## Polar metabolites in radial artery plasma at rest from adults with connective tissue disease evaluated for pulmonary arterial hypertension

Adults with connective tissue disease (such as systemic sclerosis or lupus) and suspected or established pulmonary arterial hypertension had an exercise right heart catheterization on a cycle ergometer. Blood was drawn from the radial artery before exercise began, after at least four hours of fasting. The radial artery carries blood that has just passed through the lungs, so its plasma reflects whole-body metabolism plus what the pulmonary vascular bed takes up or releases. Plasma extracts were profiled by fast reversed-phase liquid chromatography–mass spectrometry in positive ion mode, which favours amino acids, acylcarnitines and other nitrogen-containing small molecules.

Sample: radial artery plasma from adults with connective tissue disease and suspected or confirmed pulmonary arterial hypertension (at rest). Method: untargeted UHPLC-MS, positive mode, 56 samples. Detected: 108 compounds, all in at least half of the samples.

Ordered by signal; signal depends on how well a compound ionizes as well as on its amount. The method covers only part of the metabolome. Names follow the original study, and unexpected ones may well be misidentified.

1. Valine
2. Carnitine
3. Phenylalanine
4. Proline
5. Leucine or Isoleucine
6. Creatinine
7. Choline
8. Tryptophan
9. CAR 2:0
10. Caffeine
11. Creatine
12. Glutamine
13. Alanine
14. Arginine
15. 5-Oxoproline
16. 5,6-Dihydrothymine
17. Lysine
18. Histidine
19. CAR 8:1
20. Tyrosine
21. CAR 14:1
22. CAR 10:0
23. Threonine
24. CAR 18:2
25. ADMA
26. CAR 18:1
27. CAR 16:0
28. Anthranilic acid
29. Methionine
30. Bilirubin
31. S1P
32. Dimethylglycine
33. CAR 12:1
34. Glutamic acid
35. gamma-Glutamyl-gamma-aminobutyric acid
36. CAR 12:0
37. Acetylcholine
38. N-Methylhistidine
39. CAR 4:0;Me or CAR 5:0
40. CAR 8:0
41. CAR 16:1
42. Nicotinic acid
43. Serine
44. Glycine
45. Ornithine
46. Kynurenine
47. CAR 14:0
48. CAR 6:0
49. Indole
50. 5-Hydroxyisouric acid
51. CAR 4:0
52. Adenosine: detected in 55 of 56
53. Citrulline
54. Phosphoserine
55. CAR 3:0
56. Indole-3-acetic acid
57. 5-Hydroxyindoleacetic acid
58. Indoxyl
59. Cystine
60. N6,N6,N6-Trimethyllysine
61. CAR 8:0;OH
62. Biliverdin
63. N-Acetylhistidine
64. Allantoic acid
65. Cysteine
66. Phosphocreatine
67. CAR 16:2
68. Asparagine
69. N1-Acetylspermidine
70. CAR 18:0
71. Aspartic acid
72. cCMP
73. Dopamine
74. 4-Acetamidobutanoic acid
75. CAR 6:1
76. CAR 18:3
77. CAR 10:0;OH
78. Sphinganine 1-phosphate
79. Xanthine
80. Pantothenic acid
81. CAR 14:1;OH
82. CAR 9:0
83. CAR 14:0;OH
84. Sphingosine
85. Diethanolamine
86. Indolepyruvic acid
87. gamma-Oxalocrotonic acid
88. CAR 15:0;OH
89. CAR 16:1;OH
90. CAR 12:0;OH
91. CAR 16:0;OH
92. N-Methylglutamic acid
93. Kynurenic acid
94. Phosphocholine
95. CAR 17:0
96. Pantetheine: detected in 38 of 56
97. 6-Hydroxykynurenic acid: detected in 54 of 56
98. Cysteic acid
99. Cystathionine: detected in 45 of 56
100. CAR 18:4
101. CAR 5:1
102. 4-Pyridoxic acid
103. N-Acetylputrescine
104. CAR 3:1
105. CAR 21:6: detected in 51 of 56
106. Spermidine: detected in 42 of 56
107. CAR 6:0;OH: detected in 45 of 56
108. Serotonin: detected in 47 of 56

Free amino acids lead the list, especially valine, phenylalanine, proline and leucine/isoleucine, together with free carnitine, creatinine, choline and creatine. Acetylcarnitine is the dominant acylcarnitine, and long-chain species such as CAR 16:0, 18:1 and 18:2 sit about an order of magnitude lower. Caffeine comes from the diet, and peak areas of different compounds depend on how well each ionizes, so they are not a direct measure of concentration.